**Protein content of whole adult wild-type zebrafish eyes (rows 1–342 of 2739)**

Whole eyes were dissected from adult wild-type zebrafish, lysed individually and analysed by label-free shotgun proteomics. A whole eye includes the lens, retina, retinal pigment epithelium, vasculature and surrounding tissue, so lens and blood proteins contribute strongly alongside retinal ones.

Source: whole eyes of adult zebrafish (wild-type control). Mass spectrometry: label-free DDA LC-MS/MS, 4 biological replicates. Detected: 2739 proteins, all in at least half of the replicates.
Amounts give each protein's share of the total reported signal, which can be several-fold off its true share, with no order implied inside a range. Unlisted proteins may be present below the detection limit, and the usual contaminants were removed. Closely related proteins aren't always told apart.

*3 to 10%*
gene	name
ba1	Hemoglobin subunit beta-1
crybb2	Beta-B2 crystallin
crybb3	Beta-B3 crystallin
hbaa1	Hemoglobin subunit alpha
scinla	Scinderin-like a

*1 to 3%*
gene_name	description
actbb	Actin, cytoplasmic 2
apoa1b	Apolipoprotein A-Ib
atp5f1b	ATP synthase subunit beta
ckbb	Creatine kinase
cryaa	Alpha A crystallin
cryaba	Alpha b crystallin
cryba1a	Crystallin, beta A1a
crybb1	Beta-B1 crystallin
crygmx	Crygmx protein
crygs1	Crystallin, gamma S1
crygs4	Crystallin, gamma S4
es1	ES1 protein, mitochondrial
tuba8l4	Tubulin alpha chain

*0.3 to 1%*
gene	protein_name
actc1a	Actin alpha cardiac muscle 1a
aldocb	Fructose-bisphosphate aldolase C-B
apoa1a	Apolipoprotein A-Ia
apoa2	Apolipoprotein A-II
arr3a	Arrestin-C
atp1a3b	Sodium/potassium-transporting ATPase subunit alpha
atp5fa1	ATP synthase subunit alpha
cahz	Carbonic anhydrase
ckmt2a	Creatine kinase
cryabb	Crystallin, alpha B, b
cryba1l2	BetaA1c-crystallin
cryba2a	Beta A2-crystallin
cryba2b	BetaA2-2-crystallin
crybb1l2	Crystallin, beta B1,-like 2
crygm1	Crystallin, gamma M1
crygm3	Crystallin, gamma M3
crygm4	Crystallin, gamma M4
crygm6	Crystallin, gamma M6
crygm7	Crystallin, gamma M7
crygna	Gamma-crystallin N-A
crygs2	Crystallin, gamma S2
crygs3	Crystallin, gamma S3
eno1a	2-phospho-D-glycerate hydro-lyase
gnat1	Guanine nucleotide-binding protein (G protein), alpha transducing activity polypeptide 1
gnb1b	Gnb1l protein
grifin	Grifin
gstp1	GST class-pi
hspa8	Heat shock cognate 71 kDa protein
icn	Protein S100
idh2	
jac6	Jacalin 6
mb	Myoglobin
mdh1aa	Malate dehydrogenase
mdh2	Malate dehydrogenase
pgk1	Phosphoglycerate kinase
rlbp1b	Cellular retinaldehyde-binding protein b
si:ch211-5k11.8	Novel protein similar to zebrafish hemoglobin alpha-adult 1 (Hbaa1)
sptan1	Spectrin alpha, non-erythrocytic 1
tfa	Serotransferrin
tkta	Transketolase a
tpi1b	Triosephosphate isomerase
tubb4b	Tubulin beta chain
vtg4	Phosvitin
ywhaba	14-3-3 protein beta/alpha-A

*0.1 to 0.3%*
gene_name	protein_name
acbd7	Acbd7 protein
aco2	Aconitate hydratase, mitochondrial
ahnak	AHNAK nucleoprotein
aldoaa	Fructose-bisphosphate aldolase
anp32e	Acidic leucine-rich nuclear phosphoprotein 32 family member E
anxa1a	Annexin
anxa2a	Annexin
anxa5b	Annexin
apoc1	Apolipoprotein C-I
atp5pd	ATP synthase subunit d, mitochondrial
bfsp2	Beaded filament structural protein 2, phakinin
c3a.1	Complement component c3a, duplicate 1
calm1a	Calmodulin
cfl1	Cofilin 1
ckmt2b	Creatine kinase
crybb1l1	Crystallin, beta B1,-like 1
crygm2a	Crystallin, gamma M2a
crygm2c	Crystallin, gamma M2c
cs	Citrate synthase
cst14b.1	Cystatin 14b, tandem duplicate 1
E7F0F1	Beaded filament structural protein 1
eef1a	Elongation factor 1-alpha
eno1b	2-phospho-D-glycerate hydro-lyase
eno3	2-phospho-D-glycerate hydro-lyase
fabp4a	Fatty acid binding protein 11a
flna	Uncharacterized protein
gapdhs	Glyceraldehyde-3-phosphate dehydrogenase
gnb3b	Gnb3 protein
got1	Aspartate aminotransferase
got2a	Aspartate aminotransferase, mitochondrial
icn2	Protein S100
krt8	Keratin, type II cytoskeletal 8
ldhba	L-lactate dehydrogenase B-A chain
myhz1.2	Myosin, heavy polypeptide 1.2, skeletal muscle
nme2b.2	Nucleoside diphosphate kinase
nnt	Proton-translocating NAD(P)(+) transhydrogenase
pgam1b	Phosphoglycerate mutase
ppiab	Peptidyl-prolyl cis-trans isomerase
prdx2	Peroxiredoxin-1
pvalb4	Parvalbumin 4
rcvrna	Recoverin a
rho	Rhodopsin
rpe65a	Retinoid isomerohydrolase
saga	S-antigen
serpina1	Serine (Or cysteine) proteinase inhibitor, clade A (Alpha-1 antiproteinase, antitrypsin), member 1
serpinb1	Serpin peptidase inhibitor, clade B (Ovalbumin), member 1
si:ch211-113a14.11	
si:ch211-59p23.1	
slc25a5	Solute carrier family 25 alpha, member 5
sptbn1	Spectrin beta chain
sptbn2	Spectrin beta chain
tuba1b	Tubulin alpha chain
ubb	
vat1	Synaptic vesicle membrane protein VAT-1 homolog
vim	Vimentin
vtg1	Phosvitin
ywhabl	Tyrosine 3-monooxygenase/tryptophan 5-monooxygenase activation protein, beta polypeptide-like
ywhae1	Tyrosine 3-monooxygenase/tryptophan 5-monooxygenase activation protein, epsilon polypeptide 1
ywhaqb	14-3-3 protein theta

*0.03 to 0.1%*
gene	name
a2ml	Alpha-2-macroglobulin-like
acat1	Acetyl-CoA acetyltransferase, mitochondrial
actn4	Actinin, alpha 4
actr1	Actin-related protein 1, centractin
afp4	Antifreeze protein type IV
ahcy	Adenosylhomocysteinase
ak1	Adenylate kinase isoenzyme 1
akap12a	A kinase (PRKA) anchor protein 12a
aldh4a1	Multifunctional fusion protein
aldh7a1	Aldehyde dehydrogenase 7 family, member A1
aldh9a1a	4-trimethylaminobutyraldehyde dehydrogenase A
anp32a	Acidic leucine-rich nuclear phosphoprotein 32 family member A
anxa13	Annexin
anxa13l	Annexin
anxa4	Annexin
apcs	Si:ch211-270n8.1
apoa4b.2	Apolipoprotein A-IV b, tandem duplicate 2
apobb.1	Apolipoprotein Bb, tandem duplicate 1
arhgdia	Rho GDP dissociation inhibitor (GDI) alpha
arl3l1	ADP ribosylation factor-like GTPase 3, like 1
arr3b	Arrestin-C
atp1a1a.1	Sodium/potassium-transporting ATPase subunit alpha
atp1a3a	Sodium/potassium-transporting ATPase subunit alpha
atp2a1	Calcium-transporting ATPase
atp2a1l	Calcium-transporting ATPase
atp5pf	ATP synthase-coupling factor 6, mitochondrial
atp5po	ATP synthase subunit O, mitochondrial
atp6v1aa	H(+)-transporting two-sector ATPase
atp6v1ba	Vacuolar proton pump subunit B
c3a.2	Complement component c3a, duplicate 2
c9	Complement component C9
ca2	Carbonic anhydrase
ca4a	Carbonic anhydrase
calb2a	Calretinin
calr3a	Calreticulin
canx	Calnexin
cap1	Adenylyl cyclase-associated protein
capn3a	Calpain 3, (P94)
capns1b	Calpain, small subunit 1 b
cast	Calpain inhibitor
cavin2a	Caveolae-associated protein 2a
cfl1l	Cfl1 protein
cirbpa	Cold-inducible RNA-binding protein a
cirbpb	Cirbp protein
ckma	Creatine kinase
cltcb	Clathrin heavy chain
cnp	2,3-cyclic nucleotide 3 phosphodiesterase
coch	Cochlin
col12a1b	Collagen, type XII, alpha 1b
col6a3	Collagen, type VI, alpha 3
cotl1	Coactosin-like 1
cox4i1	Cytochrome c oxidase subunit 4I1
cox5ab	Cytochrome c oxidase polypeptide Va
cox5b1	Cytochrome c oxidase polypeptide Vb
cp	Ceruloplasmin
cplx3b	Complexin 3b
cryba4	Beta-A4 crystallin
crygm5	Crygm5 protein
crygmxl1	Crystallin, gamma MX,-like 1
crygnb	Gamma-crystallin N-B
cst14a.2	Cystatin 14a, tandem duplicate 2
ddah1	Dimethylargininase
dnm1a	Dynamin GTPase
dpysl2a	Dihydropyrimidinase-related protein 2
dpysl3	Dihydropyrimidinase-related protein 3
eef1a1a	Elongation factor 1-alpha
eef2b	Elongation factor 2b
elavl1a	ELAV-like protein
eno2	2-phospho-D-glycerate hydro-lyase
ephx1	Epoxide hydrolase
etfa	Electron transfer flavoprotein subunit alpha
fabp1a	Fatty acid binding protein 1-A, liver
fabp4b	Adipocyte fatty acid-binding protein
fabp7a	Brain-type fatty acid-binding protein
fetub	Fetuin B
fga	Fibrinopeptide A
fh	Fumarate hydratase, mitochondrial
gatd3	Glutamine amidotransferase-like class 1 domain-containing protein 3, mitochondrial
gdi2	Rab GDP dissociation inhibitor
glud1b	Glutamate dehydrogenase (NAD(P)(+))
gnat2	Cone transducin alpha subunit
gnb2l1	Small ribosomal subunit protein RACK1
gngt1	Guanine nucleotide-binding protein subunit gamma
gngt2b	Guanine nucleotide-binding protein subunit gamma
got2b	Aspartate aminotransferase
gpia	Glucose-6-phosphate isomerase
gpx1a	Glutathione peroxidase
grk1a	G protein-coupled receptor kinase
grk7a	Rhodopsin kinase grk7a
gsna	Actin-depolymerizing factor
gstm.1	Glutathione transferase
gstr	Glutathione S-transferase rho
guk1b	Guanylate kinase
gyg1b	Glycogenin 1b
hbaa2	Hemoglobin, alpha adult 2
hbba2	Hemoglobin, beta adult 2
hibadhb	3-hydroxyisobutyrate dehydrogenase
hmgb2a	High mobility group box 2a
hmgn1b	Non-histone chromosomal protein HMG-like
hnrnpa0b	Heterogeneous nuclear ribonucleoprotein A0b
hpx	Hemopexin
hsp90aa1.2	Heat shock protein 90, alpha (cytosolic), class A member 1, tandem duplicate 2
hsp90ab1	Heat shock protein HSP 90-beta
hspa5	78 kDa glucose-regulated protein
hspa9	75 kDa glucose-regulated protein
hspb1	Heat shock 27 kDa protein
hspd1	60 kDa chaperonin
immt	MICOS complex subunit MIC60
inaa	Internexin neuronal intermediate filament protein, alpha a
inab	Internexin neuronal intermediate filament protein, alpha b
khdrbs1a	KH domain-containing, RNA-binding, signal transduction-associated 1a
krt18	Keratin, type I cytoskeletal 18
ldha	L-lactate dehydrogenase A chain
lmnb2	Lamin B2
lum	Lumican
marcksl1b	MARCKS-related protein 1-B
matn1	Matrilin 1
mif	Macrophage migration inhibitory factor
MLC3SM	Myosin light chain alkali, smooth-muscle isoform
msna	Moesin a
mt-co2	Cytochrome c oxidase subunit 2
myh9a	Myosin, heavy chain 9a, non-muscle
myh9b	Myosin, heavy chain 9b, non-muscle
myl1	Myosin, light chain 1, alkali; skeletal, fast
mylpfa	Myosin light chain, phosphorylatable, fast skeletal muscle a
napba	N-ethylmaleimide-sensitive factor attachment protein, beta a
ncam1a	NCAM
ndrg1a	N-myc downstream-regulated 1a
ndufs1	NADH-ubiquinone oxidoreductase 75 kDa subunit, mitochondrial
nectin1b	Nectin cell adhesion molecule 1b
nme2a	Nucleoside diphosphate kinase
nme2b.1	Nucleoside diphosphate kinase
npepps	Aminopeptidase
nsfa	Vesicle-fusing ATPase
opn1sw1	Opn1sw1 protein
p4hb	Protein disulfide-isomerase
pde6a	Phosphodiesterase
pde6c	Phosphodiesterase
pdhb	Pyruvate dehydrogenase E1 component subunit beta
pdia3	Protein disulfide-isomerase
pdxka	Pyridoxal kinase
pebp1	Phosphatidylethanolamine binding protein
pgam1a	Phosphoglycerate mutase
pgm1	Phosphoglucomutase 1
pkma	Pyruvate kinase
ppa1b	Inorganic diphosphatase
ppiaa	Peptidyl-prolyl cis-trans isomerase
ppib	Peptidyl-prolyl cis-trans isomerase
ppp2r1ba	Protein phosphatase 2, regulatory subunit A, beta a
prdx3	Peroxiredoxin 3
prdx5	Peroxiredoxin-5
prdx6	Novel protein (Zgc:73360)
prx	Periaxin
ptgr1	15-oxoprostaglandin 13-reductase
ptmab	Prothymosin alpha-B
pvalb2	Parvalbumin-2
pygmb	Alpha-1,4 glucan phosphorylase
ran	GTP-binding nuclear protein Ran
rbp3	Retinol-binding protein 3
rcvrn2	Recoverin
rcvrn3	Recoverin 3
rlbp1a	Retinaldehyde-binding protein 1a
rom1a	Retinal outer segment membrane protein 1a
rom1b	Retinal outer segment membrane protein 1b
rtn3	Reticulon
s100a10b	Protein S100
scinlb	Scinderin-like b
serpina1l	Serine (or cysteine) proteinase inhibitor, clade A (alpha-1 antiproteinase, antitrypsin), member 1,-like
serpina7	Serpin peptidase inhibitor, clade A (alpha-1 antiproteinase, antitrypsin), member 7
si:ch211-137a8.4	Enolase-phosphatase E1
si:ch211-212c13.8	Si:ch211-212c13.8
si:dkey-183i3.5	Si:dkey-183i3.5
si:dkey-240n22.6	Si:dkey-240n22.6
slc3a2b	Solute carrier family 3 member 2b
snap25b	Synaptosomal-associated protein 25-B
snap91b	Synaptosome-associated protein 91b
sncga	Gamma-synuclein
sncgb	Synuclein, gamma b (breast cancer-specific protein 1)
sod1	Superoxide dismutase [Cu-Zn]
stx1b	Syntaxin 1B
stxbp1a	Syntaxin-binding protein 1a
syncrip	Synaptotagmin-binding, cytoplasmic RNA-interacting protein
syt1a	Synaptotagmin Ia
tktb	Tkt protein
tln1	Talin 1
tmsb4x	Thymosin beta
tpm2	Tropomyosin 2 (beta)
tpm3	Tropomyosin 3
tpt1	Translationally-controlled tumor protein homolog
tubb2b	Tubulin beta chain
uba1	Ubiquitin-like modifier-activating enzyme 1
ube2na	Ube2n protein
uqcrc2b	Ubiquinol-cytochrome c reductase core protein 2b
vamp2	Vesicle-associated membrane protein 2
vcp	Transitional endoplasmic reticulum ATPase
vdac1	Voltage-dependent anion-selective channel protein 1
vdac2	Voltage-dependent anion-selective channel protein 2
vdac3	Voltage-dependent anion-selective channel protein 3
vtg2	Phosvitin
ywhabb	14-3-3 protein beta/alpha-B
ywhae2	Tyrosine 3-monooxygenase/tryptophan 5-monooxygenase activation protein, epsilon polypeptide 2
ywhah	Tyrosine 3-monooxygenase/tryptophan 5-monooxygenase activation protein, eta polypeptide
ywhaqa	Tyrosine 3-monooxygenase/tryptophan 5-monooxygenase activation protein, theta polypeptide a
ywhaz	Tyrosine 3-monooxygenase/tryptophan 5-monooxygenase activation protein, zeta polypeptide
zgc:114181	
zgc:136930	
zgc:162944	Uncharacterized protein LOC569993
zgc:56493	Thioredoxin
zgc:65894	Tubulin beta chain

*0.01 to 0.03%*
gene_name	protein
anxa3b	Annexin
apoa4b.1	Apolipoprotein A-IV b, tandem duplicate 1
ckmb	Creatine kinase
fgb	Fibrinogen beta chain
oxct1a	Succinyl-CoA:3-ketoacid-coenzyme A transferase
pcxa	Pyruvate carboxylase
pde6b	Phosphodiesterase
psma8	Proteasome subunit alpha type
rps2	40S ribosomal protein S2
si:ch73-55i23.1	Phospholipase A(2)
taldo1	Transaldolase
ywhag1	14-3-3 protein gamma-1

Lens crystallins of the alpha, beta and gamma families make up much of the top of the list, reflecting the lens within the eye. Hemoglobins, serotransferrin, apolipoproteins and vitellogenin-derived phosvitin come from blood in the ocular vasculature. Photoreceptor proteins such as cone arrestin (arr3a) and rod transducin alpha (gnat1) rank high, as does the visual-cycle protein rlbp1b.